Pseudomonas aeruginosa PA5115 (Methyltransferase domain-containing protein)

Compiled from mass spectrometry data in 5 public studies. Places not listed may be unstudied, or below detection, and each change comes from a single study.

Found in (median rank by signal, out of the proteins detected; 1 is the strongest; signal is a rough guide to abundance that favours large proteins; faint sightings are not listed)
cultured cells; #1600 of 3800 (4 studies, 1400 to 2400)
cultured cells (Pseudomonas aeruginosa with Pseudomonas phage WCHPA-P1); #2100 of 3400 (1 study)

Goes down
Pseudomonas aeruginosa cultured in LB medium to early stationary phase; oxaborole-resistant mutant 5 vs wild type: 1.7× (n=4)
Pseudomonas aeruginosa cultured in LB medium to early stationary phase; oxaborole-resistant mutant 10 vs wild type: 2.1× (n=4)
Pseudomonas aeruginosa cultured in LB medium to early stationary phase; oxaborole-resistant mutant 11 vs wild type: 2.3× (n=4)